Bordetella pertussis Hemin binding protein (bhuT) [Q7VSQ6]

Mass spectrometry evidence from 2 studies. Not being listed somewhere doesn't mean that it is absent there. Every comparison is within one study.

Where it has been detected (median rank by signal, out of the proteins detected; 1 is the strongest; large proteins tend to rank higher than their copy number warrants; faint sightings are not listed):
cultured cells  no. 1500 of 2300 (1 study)

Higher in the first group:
Bordetella pertussis Tohama I cultured in Steiner-Scholte medium | iron-depleted vs iron-replete medium, wild type | quantified only in WT iron-depleted (n=4)
Bordetella pertussis Tohama I cultured in Steiner-Scholte medium | iron-depleted vs iron-replete medium, hfq mutant | quantified only in hfq mutant iron-depleted (n=4)

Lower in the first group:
Bordetella pertussis Tohama I cultured in Steiner-Scholte medium | hfq deletion vs wild type, both in iron-depleted medium | 1.7-fold (n=4)